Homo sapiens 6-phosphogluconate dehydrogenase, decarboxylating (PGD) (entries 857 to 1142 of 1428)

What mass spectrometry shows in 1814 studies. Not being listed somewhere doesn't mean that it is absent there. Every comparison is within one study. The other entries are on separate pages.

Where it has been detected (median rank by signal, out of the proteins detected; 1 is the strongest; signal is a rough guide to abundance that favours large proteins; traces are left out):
• placental villi (Homo sapiens with Zika virus)  rank 760 of 3200 (1 study)
• bronchoalveolar lavage fluid (Homo sapiens with Severe acute respiratory syndrome coronavirus 2)  rank 360 of 720 (1 study)
• chorionic villi  rank 380 of 770 (1 study)
• pancreatic ductal adenocarcinoma cells  rank 520 of 1400 (1 study)
• HEK293T cells (Homo sapiens with Human immunodeficiency virus 1)  rank 410 of 890 (1 study)
• sural nerve  rank 420 of 920 (1 study)
• decidua  rank 600 of 1900 (1 study)
• breast lobules  rank 420 of 900 (1 study)
• amniotic fluid cells  rank 590 of 1800 (3 studies, 360 to 690)
• NUGC-4 cells  rank 680 of 2300 (1 study)
• HMC3 cells  rank 1300 of 8100 (2 studies, 500 to 2000)
• NCM460 cells  rank 520 of 1300 (1 study)
• regulatory T cells  rank 790 of 3100 (1 study)
• IMR-32 cells  rank 800 of 3200 (1 study)
• epiretinal membrane  rank 480 of 1200 (1 study)
• vitreous humor  rank 340 of 560 (1 study)
• RT-112 cells  rank 730 of 2600 (2 studies, 460 to 990)
• left ventricle myocardium  rank 760 of 2700 (2 studies, 700 to 810)
• aqueous humor  rank 480 of 1100 (3 studies, 300 to 1100)
• seminal vesicle  rank 620 of 1800 (1 study)
• PEO1 cells  rank 1200 of 6300 (1 study)
• umbilical artery  rank 330 of 500 (1 study)
• HFE145 cells  rank 720 of 2400 (1 study)
• CD3+ T cells  rank 820 of 3100 (1 study)
• dermis  rank 700 of 2300 (3 studies, 530 to 780)
• urine  rank 680 of 2100 (6 studies, 200 to 1700)
• entorhinal cortex  rank 1000 of 4800 (1 study)
• interventricular septum  rank 1100 of 5400 (1 study)
• HCC827 cells  rank 1000 of 4500 (2 studies, 280 to 1800)
• nasal mucosa  rank 750 of 2400 (2 studies, 500 to 990)
• femoral artery  rank 920 of 3600 (1 study)
• skeletal muscle  rank 710 of 2100 (16 studies, middle half 590 to 910)
• type 1 skeletal muscle fibers  rank 660 of 1900 (1 study)
• outer annulus fibrosus  rank 600 of 1500 (1 study)
• BeWo b30 cells  rank 980 of 4000 (1 study)
• bile duct  rank 810 of 2800 (2 studies, 330 to 1300)
• trigeminal ganglion  rank 740 of 2300 (1 study)
• heart left ventricle  rank 870 of 3100 (5 studies, 690 to 1100)
• mammary xenograft tumor (Homo sapiens with Mus musculus)  rank 1400 of 8100 (1 study)
• tubulointerstitium  rank 570 of 1300 (1 study)
• heart  rank 840 of 2800 (5 studies, 300 to 1400)
• amnion  rank 740 of 2100 (1 study)
• type 2 skeletal muscle fibers  rank 700 of 1900 (1 study)
• CA1 region of hippocampus  rank 1200 of 5300 (1 study)
• placental villi  rank 920 of 3200 (1 study)
• fibroblasts (Homo sapiens with Human betaherpesvirus 5)  rank 1400 of 6900 (1 study)
• soleus muscle  rank 1100 of 4700 (2 studies, 690 to 1600)
• skeletal muscle fibers  rank 800 of 2300 (6 studies, 720 to 1200)
• HCT-15 cells  rank 1300 of 5900 (2 studies, 250 to 2300)
• proximal tubular epithelial cells  rank 1300 of 6400 (1 study)
• nucleus pulposus  rank 490 of 830 (1 study)
• SW1710 cells  rank 860 of 2500 (1 study)
• inner limiting membrane  rank 440 of 670 (1 study)
• muscle-tendon tissue  rank 940 of 3000 (1 study)
• embryo  rank 600 of 1200 (1 study)
• blood serum  rank 540 of 980 (2 studies, 380 to 710)
• myocardium  rank 970 of 2800 (1 study)
• MKN45 cells  rank 910 of 2400 (1 study)
• occipital artery  rank 1200 of 4200 (1 study)
• right atrial appendage  rank 1200 of 3900 (1 study)
• blood plasma  rank 560 of 860 (2 studies, 350 to 780)
• temporal artery  rank 1300 of 4200 (1 study)
• HFF cells infected with parasites (Toxoplasma gondii with Homo sapiens)  rank 1300 of 4000 (1 study)
• melanoma tumor  rank 1000 of 2700 (1 study)
• NCI-H929 cells  rank 2000 of 8500 (1 study)
• CHP-212 cells  rank 1000 of 1900 (1 study)
• intracellular in epithelial cells (Pseudomonas aeruginosa with Homo sapiens)  rank 1600 of 4200 (1 study)
• H1975 cells  rank 1300 of 3000 (1 study)
• left atrial appendage  rank 1100 of 2200 (1 study)
• N/TERT-1 keratinocytes  rank 2100 of 6900 (1 study)
• MDA-MB-435 cells  rank 1200 of 2000 (1 study)
• appendix  rank 1200 of 2000 (1 study)
• BPH1 cells  rank 1100 of 1600 (1 study)
• cultured breast cell line  rank 2300 of 6900 (1 study)
• 1411H cells  rank 1300 of 2100 (1 study)

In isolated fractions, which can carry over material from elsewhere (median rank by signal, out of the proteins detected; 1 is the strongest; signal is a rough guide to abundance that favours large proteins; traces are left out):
• MDS-L cells, nucleus  rank 18 of 2400 (1 study)
• monocyte-derived macrophages, culture medium  rank 14 of 930 (1 study)
• HT-1197 cells, amyloid fraction  rank 26 of 1500 (1 study)
• A549 cells, culture medium  rank 38 of 2900 (2 studies, 26 to 51)
• MHCC97L cells, culture medium  rank 25 of 1100 (1 study)
• naive pluripotent stem cells, chromatin  rank 58 of 5600 (1 study)
• neutrophils, cytosol  rank 28 of 980 (2 studies, 24 to 31)
• THP-1 cells, culture medium  rank 43 of 2000 (1 study)
• PLB-985 cells, extracellular vesicles  rank 42 of 1500 (1 study)
• PLB-985 cells, extracellular vesicles (Homo sapiens with Aspergillus fumigatus)  rank 45 of 1500 (1 study)
• HEK293F cells, cytoplasm  rank 94 of 5700 (1 study)
• retina, lysis buffer extract  rank 83 of 4400 (1 study)
• MIA PaCa-2 cells, soluble fraction  rank 59 of 2000 (1 study)
• K562 cells, NP-40-soluble fraction  rank 100 of 5400 (1 study)
• Huh7 cells, cytoplasm  rank 110 of 5700 (1 study)
• nasal epithelial cells, mucus  rank 98 of 4000 (1 study)
• HEK293 cells, soluble fraction  rank 100 of 4300 (1 study)
• U937 cells, culture medium  rank 77 of 2100 (1 study)
• C-33 A cells, cytoplasm  rank 81 of 2300 (1 study)
• 786-O cells, extracellular vesicles  rank 45 of 690 (1 study)
• MEG-01 cells, secretome  rank 85 of 2300 (1 study)
• HEK293F cells, cytosol  rank 95 of 2900 (1 study)
• RKO cells, culture medium  rank 83 of 2200 (1 study)
• IMR-90 cells, soluble fraction  rank 150 of 7100 (1 study)
• MHCC97L cells, extracellular vesicles  rank 70 of 1500 (1 study)
• bronchial epithelial cells, mucus  rank 120 of 4000 (1 study)
• T98G cells, culture medium  rank 40 of 450 (1 study)
• iPSC-derived astrocytes, culture medium  rank 110 of 3100 (1 study)
• circulating angiogenic cells, culture medium  rank 63 of 1100 (1 study)
• engineered vascular tissue, soluble extract  rank 170 of 8100 (1 study)
• spinal microtissues, culture medium  rank 57 of 830 (1 study)
• MHCCLM3 cells, extracellular vesicles  rank 76 of 1500 (1 study)
• lung microvascular endothelial cells, culture medium  rank 36 of 300 (1 study)
• myotubes, culture medium  rank 110 of 2500 (1 study)
• fetal cortex cerebroids, cellular CHAPS-soluble fraction  rank 110 of 2700 (1 study)
• fibroblasts, cytosol (Homo sapiens with Murine respirovirus)  rank 170 of 5900 (1 study)
• HEK293 cells, cytosol  rank 100 of 2200 (2 studies, 88 to 120)
• induced pluripotent stem cells, culture medium  rank 89 of 1600 (1 study)
• glioblastoma cells, culture medium  rank 110 of 2300 (2 studies, 40 to 180)
• wound fluid, peptide fraction (<30 kDa filtrate)  rank 66 of 840 (1 study)
• fibroblasts, cytosol  rank 180 of 6100 (1 study)
• LoVo cells, culture medium  rank 110 of 2100 (1 study)
• 3D bone model, culture medium  rank 110 of 2300 (1 study)
• DiFi cells, extracellular nanoparticles  rank 88 of 1300 (1 study)
• LNCaP cells, extracellular vesicles  rank 150 of 3800 (1 study)
• K562 cells, lysosomal insoluble fraction  rank 150 of 3600 (1 study)
• BEAS-2B cells, cytoplasm  rank 150 of 3800 (1 study)
• JEG-3 cells, extracellular vesicles (Homo sapiens with Zika virus)  rank 100 of 1600 (1 study)
• retina, RIPA buffer extract  rank 170 of 4600 (1 study)
• H2228 cells, culture medium  rank 93 of 1300 (1 study)
• HEK293T cells, microsomes  rank 200 of 6400 (1 study)
• iPSC-derived cortical neurons, insoluble fraction  rank 150 of 3200 (1 study)
• brain microvascular endothelial cells, culture medium  rank 110 of 1700 (1 study)
• pancreatic cancer cell lines, cell surface  rank 160 of 3600 (1 study)
• HCT116 cells, cytoplasm  rank 140 of 3000 (2 studies, 120 to 170)
• HUVEC, culture medium  rank 150 of 3100 (1 study)
• bronchoalveolar lavage fluid, depleted of abundant proteins  rank 93 of 1200 (2 studies, 88 to 98)
• A549 cells, early endosomes (Homo sapiens with Influenza A virus)  rank 230 of 7400 (1 study)
• iPSC-derived astrocytes, extracellular vesicles  rank 160 of 3600 (1 study)
• A549 cells, late endosomes (Homo sapiens with Influenza A virus)  rank 230 of 7200 (1 study)
• HT-29 cells, culture medium  rank 130 of 2200 (1 study)
• RT4 cells, amyloid fraction  rank 100 of 1300 (1 study)
• pancreatic ductal adenocarcinoma cells, secretome  rank 160 of 3100 (1 study)
• breast cancer cell lines, culture medium  rank 110 of 1500 (1 study)
• MDA-MB-231 cells, exosomes  rank 66 of 530 (1 study)
• blood, depleted of abundant proteins  rank 77 of 710 (1 study)
• MDA-MB-468 cells, culture medium  rank 140 of 2400 (1 study)
• HCT116 cells, culture medium  rank 140 of 2400 (2 studies, 77 to 210)
• HCA2 fibroblasts, cytosol  rank 51 of 300 (1 study)
• MOLM-14 cells, extracellular vesicles  rank 160 of 2800 (1 study)
• HNSCC cell lines, culture medium  rank 160 of 3000 (1 study)
• A549 cells, cytosol  rank 46 of 240 (1 study)
• lung cancer cell lines, culture medium  rank 190 of 4100 (1 study)
• MDA-MB-231 cells, cytosol  rank 200 of 4200 (1 study)
• MDA-MB-231 cells, culture medium  rank 160 of 2700 (3 studies, 140 to 170)
• gastric mucus, mucus  rank 96 of 970 (1 study)
• saliva, extracellular vesicles  rank 95 of 900 (2 studies, 63 to 130)
• Expi293F cells, extracellular vesicles  rank 170 of 2900 (1 study)
• BLaER1 cells, chromatin  rank 220 of 4800 (1 study)
• brain microvascular endothelial cells, extracellular vesicles  rank 150 of 2200 (2 studies, 98 to 200)
• pancreatic cancer stem cells, culture medium  rank 120 of 1400 (1 study)
• HepaRG cells, culture medium  rank 85 of 640 (1 study)
• MCF-7 cells, extracellular vesicles  rank 160 of 2100 (3 studies, 55 to 310)
• engineered vascular tissue, ECM-enriched extract (guanidine)  rank 300 of 7800 (1 study)
• foreskin fibroblasts, cytoplasm  rank 260 of 5900 (1 study)
• KG-1a cells, SMA-resistant membranes  rank 180 of 2700 (1 study)
• cancer-associated fibroblasts, culture medium  rank 220 of 4100 (1 study)
• adipocytes, culture medium  rank 140 of 1600 (1 study)
• H522 cells, culture medium  rank 120 of 1300 (1 study)
• A549 cells, cytosol (Homo sapiens with Influenza A virus)  rank 55 of 240 (1 study)
• SiHa cells, cytoplasm  rank 170 of 2200 (1 study)
• THP-1 macrophages, culture medium  rank 120 of 1100 (2 studies, 68 to 170)
• HCC4018 cells, culture medium  rank 140 of 1500 (1 study)
• pancreatic cancer cell lines, culture medium  rank 200 of 2900 (2 studies, 130 to 260)
• iPSC-derived astrocytes, extracellular vesicles (Homo sapiens with JC polyomavirus)  rank 220 of 3600 (1 study)
• LN-308 cells, culture medium  rank 120 of 1100 (1 study)
• kidney organoids, cellular fraction  rank 230 of 4100 (1 study)
• Huh7 cells, culture medium  rank 140 of 1400 (1 study)
• MCF7 cells, cytosol  rank 100 of 810 (1 study)
• JEG-3 cells, extracellular vesicles  rank 150 of 1600 (1 study)
• HepG2 cells, culture medium  rank 130 of 1100 (1 study)
• A431 cells, culture medium  rank 130 of 1100 (1 study)
• iPSC-derived motor neurons, synaptosomes  rank 220 of 3300 (1 study)
• COLO 205 cells, culture medium  rank 190 of 2200 (1 study)
• appendix, lysosome-enriched fraction  rank 180 of 2100 (1 study)
• MDA-MB-231 cells, sheddome supernatant  rank 180 of 2100 (1 study)
• neutrophils, neutrophil extracellular traps  rank 80 of 400 (2 studies, 42 to 120)
• BxPC-3 cells, extracellular vesicles  rank 250 of 3600 (2 studies, 180 to 320)
• spinal cord, synaptoneurosomes  rank 310 of 5500 (1 study)
• LS1034 cells, culture medium  rank 320 of 5700 (1 study)
• pancreatic cancer cells, culture medium  rank 150 of 1300 (1 study)
• C91/PL cells, virions (Homo sapiens with Human T-lymphotropic virus 1)  rank 190 of 2100 (1 study)
• salivary pellicle, 3-min pellicle  rank 80 of 350 (1 study)
• salivary pellicle, pellicle  rank 90 of 450 (1 study)
• IMR-90 cells, insoluble fraction  rank 370 of 7300 (1 study)
• lung, soluble fraction  rank 210 of 2300 (1 study)
• fetal cortex cerebroids, insoluble extracellular matrix fraction  rank 220 of 2500 (1 study)
• brain, total lysate  rank 140 of 1100 (1 study)
• HPDE cells, culture medium  rank 190 of 2000 (1 study)
• Caco-2 cells, extracellular vesicles  rank 180 of 1700 (1 study)
• cerebral organoids, extracellular vesicles  rank 160 of 1300 (1 study)
• pancreatic stellate cells, culture medium  rank 210 of 2100 (1 study)
• T cells, extracellular vesicles  rank 110 of 560 (1 study)
• platelets, secretome  rank 200 of 1900 (1 study)
• MCF10A cells, extracellular vesicles  rank 170 of 1300 (2 studies, 140 to 200)
• HaCaT cells, culture medium  rank 140 of 890 (2 studies, 96 to 180)
• OE21 cells, culture medium  rank 160 of 1200 (1 study)
• K562 cells, extracellular vesicles  rank 190 of 1700 (2 studies, 120 to 270)
• HT-29 cells, extracellular vesicles  rank 230 of 2300 (1 study)
• trophectoderm stem cells, extracellular vesicles  rank 230 of 2300 (1 study)
• PANC-1 cells, culture medium  rank 230 of 2200 (2 studies, 160 to 290)
• MIA PaCa-2 cells, culture medium  rank 240 of 2600 (2 studies, 180 to 310)
• Caco-2 cells, culture medium  rank 220 of 2100 (2 studies, 160 to 280)
• HEK293 cells, culture medium  rank 210 of 1900 (2 studies, 150 to 280)
• LoVo cells, extracellular vesicles  rank 220 of 2000 (1 study)
• white matter, extracellular vesicles  rank 300 of 3500 (1 study)
• PC-3 cells, extracellular vesicles  rank 250 of 2300 (2 studies, 220 to 280)
• SW480 cells, culture medium  rank 320 of 3700 (2 studies, 220 to 420)
• HEK293T cells, FUS droplets  rank 260 of 2400 (1 study)
• KE-37 cells, centrosomes  rank 290 of 3000 (1 study)
• HCT116 cells, extracellular vesicles  rank 230 of 1800 (1 study)
• seminal plasma, extracellular vesicles  rank 260 of 2200 (1 study)
• apoptotic bodies, extracellular vesicles  rank 260 of 2200 (1 study)
• LN-18 cells, culture medium  rank 120 of 510 (1 study)
• virions (Human betaherpesvirus 5 with Homo sapiens)  rank 260 of 2300 (2 studies, 250 to 270)
• frontal cortex, aggregate-depleted supernatant  rank 220 of 1500 (1 study)
• fibroblasts, culture medium  rank 200 of 1300 (1 study)
• colorectal cancer cell lines, culture medium  rank 350 of 4100 (1 study)
• NGP cells, plasma membrane  rank 410 of 5500 (1 study)
• H1703 cells, culture medium  rank 180 of 1100 (1 study)
• WI-26 fibroblasts, culture medium  rank 250 of 2000 (1 study)
• lens, urea-insoluble fraction  rank 110 of 400 (1 study)
• hippocampus, lysis buffer extract  rank 380 of 4300 (1 study)
• retina, extracellular vesicles  rank 210 of 1300 (1 study)
• BxPC-3 cells, extracellular vesicles (Homo sapiens with Rattus norvegicus)  rank 180 of 960 (1 study)
• ASC52telo cells, extracellular vesicles  rank 360 of 3700 (1 study)
• brain, extracellular vesicles  rank 290 of 2400 (2 studies, 260 to 320)
• monocyte-derived macrophages, cell surface  rank 180 of 890 (1 study)
• SUIT-2 cells, culture medium  rank 250 of 1900 (1 study)
• Jurkat cells, extracellular vesicles  rank 380 of 4100 (2 studies, 210 to 540)
• PANC-1 cells, extracellular vesicles  rank 300 of 2500 (1 study)
• BxPC-3 cells, culture medium  rank 300 of 2600 (1 study)
• AsPC-1 cells, culture medium  rank 220 of 1300 (1 study)
• keratinocytes, culture medium  rank 240 of 1600 (1 study)
• Ewing sarcoma xenograft tumors, plasma membrane (Homo sapiens with Mus musculus)  rank 260 of 1800 (1 study)
• SW480 cells, extracellular vesicles  rank 240 of 1600 (2 studies, 230 to 260)
• U2OS cells, mitochondrial membranes  rank 370 of 3600 (1 study)
• LAPC-4 cells, extracellular vesicles  rank 460 of 5600 (1 study)
• hemodialysis filter membrane eluate, eluate  rank 200 of 1000 (1 study)
• primary NK cells, extracellular vesicles  rank 260 of 1700 (1 study)
• kidney organoids, extracellular matrix  rank 380 of 3500 (1 study)
• 1411H cells, culture medium  rank 200 of 990 (1 study)
• bronchial epithelial cells, apical secretome  rank 140 of 500 (1 study)
• COLO 205 cells, extracellular vesicles  rank 300 of 2100 (1 study)
• MCF7 cells, nucleus  rank 200 of 980 (1 study)
• KU812 cells, RNA-binding proteome  rank 240 of 1400 (1 study)
• T128 cells, cell surface  rank 340 of 2800 (1 study)
• Man-13 embryonic stem cells, culture medium  rank 320 of 2300 (1 study)
• angular gyrus, Sarkosyl-soluble fraction  rank 420 of 4000 (1 study)
• HS-5 cells, culture medium  rank 290 of 1900 (1 study)
• colorectal cancer organoids, culture medium  rank 410 of 3700 (1 study)
• SU-DHL-5 cells, chromatin  rank 390 of 3400 (1 study)
• glioma cells, extracellular vesicles  rank 210 of 980 (1 study)
• HCC4011 cells, culture medium  rank 200 of 850 (1 study)
• HEK293F cells, sucrose cushion pellet  rank 300 of 2000 (1 study)
• HUVEC, extracellular matrix deposit  rank 280 of 1700 (1 study)
• kidney machine perfusate, depleted of abundant proteins  rank 170 of 600 (1 study)
• bone marrow mesenchymal stem cells, culture medium  rank 190 of 760 (2 studies, 120 to 260)
• dental pulp stem cells, culture medium  rank 330 of 2300 (1 study)
• K562 cells, lysosomes  rank 430 of 3700 (1 study)
• amniotic fluid, extracellular vesicles  rank 410 of 3400 (3 studies, 320 to 520)
• H3255 cells, culture medium  rank 200 of 840 (1 study)
• prefrontal cortex, large extracellular vesicles  rank 230 of 1100 (1 study)
• HEK293T cells, extracellular vesicles  rank 420 of 3400 (2 studies, 380 to 460)
• U2OS cells, nucleus  rank 400 of 3100 (1 study)
• leukocyte- and platelet-rich fibrin, culture medium  rank 220 of 900 (1 study)
• vascular smooth muscle cells, extracellular vesicles  rank 450 of 3900 (1 study)
• urine, extracellular vesicles  rank 300 of 1700 (5 studies, 180 to 810)
• blood plasma, extracellular vesicles  rank 220 of 950 (3 studies, 170 to 850)
• platelets, extracellular vesicles  rank 210 of 810 (1 study)
• mesenchymal stem cells, culture medium  rank 220 of 950 (1 study)
• NBL-S cells, plasma membrane  rank 520 of 4800 (1 study)
• Jurkat cells, SMA-resistant membranes  rank 290 of 1500 (1 study)
• HL-60 cells, SMA-resistant membranes  rank 280 of 1400 (1 study)
• HCT116 cells, membranes  rank 420 of 3100 (2 studies, 300 to 550)
• neuroblastoma tumoroids, culture medium  rank 270 of 1200 (1 study)
• amniotic epithelial cells, culture medium  rank 230 of 890 (1 study)
• prostate cancer cells, culture medium  rank 460 of 3600 (2 studies, 220 to 700)
• adipocytes, mitochondria  rank 350 of 2000 (1 study)
• amniotic mesenchymal stem cells, culture medium  rank 240 of 970 (1 study)
• mesenchymal stromal cells, extracellular vesicles  rank 360 of 2200 (1 study)